## pckG (Phosphoenolpyruvate carboxykinase [GTP]) in Streptomyces coelicolor [Q93JL5]

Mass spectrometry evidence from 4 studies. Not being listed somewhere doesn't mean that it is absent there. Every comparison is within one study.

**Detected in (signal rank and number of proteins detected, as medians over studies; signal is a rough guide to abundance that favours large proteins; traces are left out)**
• cultured cells [no. 49 of 1800 (3 studies, 31 to 1000)]

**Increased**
• 41 h vs 29 h after inoculation (after vs before phosphate depletion), in mycelium of Streptomyces coelicolor M145 from batch fermentations: 8-fold (n=3)
• 65 h vs 33 h after inoculation (after vs before phosphate depletion), in mycelium of Streptomyces coelicolor M1152 from batch fermentations: 1.8-fold (n=3)
• M1152 vs M145 at 33 h after inoculation, in mycelium of Streptomyces coelicolor M1152 from batch fermentations vs mycelium of Streptomyces coelicolor M145 from batch fermentations: 4.1-fold (n=3)
• strain 2H1I vs wild type, in Streptomyces coelicolor colonies grown on SFM agar: 6-fold (n=3)
• strain 9H1A vs wild type, in Streptomyces coelicolor colonies grown on SFM agar: 4.1-fold (n=3)